**QSOX1 (Sulfhydryl oxidase), Bos taurus [F1MM32]**

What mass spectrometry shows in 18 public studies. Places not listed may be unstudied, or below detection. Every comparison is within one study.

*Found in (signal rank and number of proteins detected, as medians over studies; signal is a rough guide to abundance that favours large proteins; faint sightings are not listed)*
  cottage cheese (microbial community with Bos taurus) | no. 41 of 700 (1 study)
  Brie cheese (microbial community with Bos taurus) | no. 72 of 1400 (1 study)
  milk (Bos mutus with Bos taurus) | no. 41 of 410 (1 study)
  milk somatic cells | no. 83 of 1500 (1 study)
  milk | no. 43 of 400 (3 studies, 43 to 57)
  yogurt (microbial community with Bos taurus) | no. 67 of 580 (1 study)
  kefir (microbial community with Bos taurus) | no. 62 of 390 (1 study)
  sour cream (microbial community with Bos taurus) | no. 68 of 400 (1 study)
  rumen epithelium | no. 330 of 3000 (1 study)
  vitreous humor | no. 220 of 1200 (1 study)
  sperm | no. 570 of 1700 (3 studies, 340 to 980)
  embryo | no. 920 of 1700 (1 study)
  submandibular gland | no. 1300 of 3100 (1 study)
  anterior pituitary | no. 1700 of 3800 (1 study)
  granulosa cells | no. 2200 of 4100 (1 study)
  arcuate nucleus | no. 2900 of 4300 (1 study)
  kidney | no. 3500 of 5200 (1 study)

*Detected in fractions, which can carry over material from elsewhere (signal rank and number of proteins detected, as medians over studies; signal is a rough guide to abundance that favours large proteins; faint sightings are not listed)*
  vitreous humor, extracellular vesicles | no. 52 of 970 (1 study)
  seminal plasma, extracellular vesicles | no. 130 of 1800 (1 study)
  infant formula, extracellular vesicles | no. 70 of 480 (1 study)
  articular cartilage, culture medium | no. 110 of 470 (1 study)
  uterine fluid, extracellular vesicles | no. 300 of 1200 (1 study)

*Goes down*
  TNFα/IL-6/sIL-6R cytokines vs untreated, in culture medium of knee articular cartilage explants from 1-2-week-old calves: 2× (n=3)
  dexamethasone vs untreated, in culture medium of knee articular cartilage explants from 1-2-week-old calves: 1.6× (n=3)